Solute carrier family 25 member 45 (Slc25a45), Mus musculus

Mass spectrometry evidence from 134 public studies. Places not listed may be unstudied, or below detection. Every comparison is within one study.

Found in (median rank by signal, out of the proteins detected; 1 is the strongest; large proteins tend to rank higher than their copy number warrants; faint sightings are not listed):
* kidney tubules; no. 920 of 6100 (2 studies, 860 to 980)
* hepatocytes; no. 1600 of 6600 (3 studies, 1300 to 1900)
* jejunum; no. 1800 of 7600 (2 studies, 1800 to 1900)
* pancreas; no. 1900 of 7400 (2 studies, 1800 to 2000)
* kidney; no. 1700 of 5200 (24 studies, middle half 1300 to 2100)
* splenic red pulp macrophages; no. 2000 of 6400 (1 study)
* liver; no. 1800 of 5300 (61 studies, middle half 1600 to 2300)
* small intestine; no. 2100 of 6900 (1 study)
* testis; no. 2400 of 6600 (6 studies, 1800 to 5600)
* gastric epithelial cells; no. 2000 of 4400 (1 study)
* intestine; no. 2200 of 4500 (3 studies, 1100 to 2400)
* small intestine epithelium; no. 2200 of 4200 (2 studies, 2000 to 2400)
* J774A.1 cells; no. 2600 of 5900 (1 study)
* microglia; no. 2900 of 6300 (7 studies, 1900 to 4400)
* peritoneal macrophages; no. 3100 of 6800 (1 study)
* glomerulus; no. 2500 of 4200 (3 studies, 2300 to 2700)
* reprogrammed hepatocytes; no. 2400 of 3800 (1 study)
* NCU10K cells; no. 2300 of 3600 (1 study)
* glomeruli; no. 4000 of 9700 (1 study)
* cultured microglia; no. 3500 of 7000 (1 study)
* bone marrow-derived macrophages; no. 3400 of 6400 (4 studies, 3100 to 4300)
* liver-recruited macrophages; no. 2900 of 4600 (1 study)
* lung; no. 4400 of 9700 (1 study)
* naive CD4+ T cells; no. 3000 of 4500 (1 study)
* spinal cord macrophages; no. 4100 of 8400 (1 study)
* BV-2 cells; no. 4200 of 8100 (1 study)
* RAW264.7 cells; no. 3700 of 6200 (1 study)
* immortalized bone marrow-derived macrophages; no. 3800 of 6300 (1 study)
* preosteoclasts; no. 3800 of 5600 (1 study)
* ovary; no. 4100 of 5900 (1 study)
* ileum; no. 4100 of 6100 (1 study)
* brain; no. 5500 of 11000 (1 study)
* hematopoietic progenitor cells; no. 4300 of 6600 (1 study)
* N9 microglia; no. 4300 of 6300 (1 study)
* IMG microglial cells; no. 4700 of 7700 (2 studies, 3800 to 5700)
* stomach; no. 5000 of 7700 (1 study)
* brown adipose tissue; no. 5200 of 7900 (1 study)
* visceral adipose tissue; no. 5700 of 8700 (1 study)
* subcutaneous adipose tissue; no. 5700 of 8700 (1 study)
* spleen; no. 5900 of 8600 (3 studies, 4700 to 5900)

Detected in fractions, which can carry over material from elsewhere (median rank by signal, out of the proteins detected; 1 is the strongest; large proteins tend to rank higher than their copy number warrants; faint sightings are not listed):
* intestine, integral membranes; no. 260 of 1900 (1 study)
* kidney, integral membranes; no. 280 of 1700 (1 study)
* spleen, integral membranes; no. 480 of 2200 (1 study)
* kidney, mitochondria; no. 420 of 1600 (1 study)
* liver, mitochondria; no. 540 of 2000 (2 studies, 420 to 660)
* kidney, extracted fraction; no. 590 of 2300 (1 study)
* liver, cytoplasm; no. 1700 of 6600 (1 study)
* brain microvessels, microvascular fragments; no. 2700 of 9100 (1 study)

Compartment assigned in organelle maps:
* mitochondrion; liver

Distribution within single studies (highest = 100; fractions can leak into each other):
* kidney 100, lung 3, spleen 2
* microglia 100, cultured microglia 71, BV-2 cells 43
* kidney 100, liver 92, brain 27
* kidney 100, liver 56, small intestine 33, spleen 27, down to bone marrow 11

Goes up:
* membrane fraction of bone marrow cells from INR leukemic mice co-cultured with bone marrow endothelial cells; Compound 27 Elovl1 inhibitor (7 days) vs vehicle: 1.9x (n=3)
* mouse small intestinal organoids grown in culture; hymeglusin vs untreated control: 1.7x (n=3)
* kidney of C57BL/6J mice; 4 weeks vs 1 week of age: 3x (n=10)
* liver of male C57BL/6 mice; NPLC0393 vs no NPLC0393, both with CCl4: 1.7x (n=3)
* liver of adult male C57BL/6J mice; high-fat diet vs normal chow diet: 1.5x (n=2)
* liver of C57BL/6J mice; 4 weeks vs 1 week of age: 5.3x (n=10)
* liver of male C57BL/6J mice; cold (5 °C) vs thermoneutral (30 °C), 3 weeks: 1.6x (n=8)
* cytoplasmic fraction of livers from 3-month-old C57BL/6 mice; p62 T352A knock-in vs p62 wild type, both with hepatocyte Atg7 knockout: 1.8x
* spleen of C57BL/6J mice; 4 weeks vs 1 week of age: 1.9x (n=10)

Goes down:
* primary B cells from mouse lymph nodes; activated vs naive: quantified only in Naive (n=3)
* CD19+ B cells sorted from lymph nodes of adult C57BL/6 mice; LPS and IL-4 (24 h) vs naive: 4.1x (n=3)
* B cells purified from lymph nodes of adult C57BL/6 mice; anti-CD40 (40 h) vs naive: 4.4x (n=3)
* B cells purified from lymph nodes of adult C57BL/6 mice; anti-CD40 + IL-4 (40 h) vs naive: 7.2x (n=3)
* B cells purified from lymph nodes of adult C57BL/6 mice; anti-IgM (40 h) vs naive: quantified only in naive (n=3)
* B cells purified from lymph nodes of adult C57BL/6 mice; anti-IgM + anti-CD40 (40 h) vs naive: quantified only in naive (n=3); this study has 2 more such comparisons
* EpCAM+ colonic epithelial cells sorted from distal colon of C57BL/6 mice; wild-type C. rodentium-attached cells (6 dpi) vs uninfected: 1.8x (n=3)
* EpCAM+ colonic epithelial cells sorted from distal colon of C57BL/6 mice; CRM12 C. rodentium-attached cells (6 dpi) vs uninfected: 1.6x (n=3)
* kidney of adult mice; unilateral ureteral obstruction vs sham operation: quantified only in Sham (n=5)
* kidney of mice with hepatocyte-specific Uox deletion and control mice; liver-specific Uox knockout vs control: 1.6x (n=6)
* mitochondria isolated from liver of adult C3H/HeJ mice; DEN-induced tumor vs nontumor tissue of DEN-treated mice: 1.6x (n=9)
* liver of C57BL/6N-background mice; Apc/Smad4 intestinal cancer cachexia vs wild-type littermates, females: 2.9x (n=2)
* liver of C57BL/6N-background mice; Apc/Smad4 intestinal cancer cachexia vs wild-type littermates, males: 4.8x (n=2)
* liver of male C57BL/6 mice; CCl4 vs olive oil control: 1.8x (n=3)
* livers of adult female mice after 24 h fasting; hepatocyte Tsc1 knockout with RagA GTP vs wild type: 1.4x (n=4)
* cytoplasmic fraction of livers from 3-month-old C57BL/6 mice; hepatocyte-specific Atg7 knockout vs control: 2.3x
* cytoplasmic fraction of livers from 3-month-old C57BL/6 mice; hepatocyte Atg7 knockout with p62 S351A vs control: 2.1x

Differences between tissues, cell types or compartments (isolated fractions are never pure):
* Mus musculus; kidney vs brain: 3.4x higher (n=2)
* Mus musculus; kidney vs brain: 3.7x higher (n=2)
* hepatocytes sorted by CD73 and E-cadherin from mouse liver; lobule layer 8 vs lobule layer 1: 2.9x lower (n=5)
* Mus musculus; liver vs brain: 3.4x higher (n=2)
* Mus musculus; lung vs kidney: 36x lower (n=3)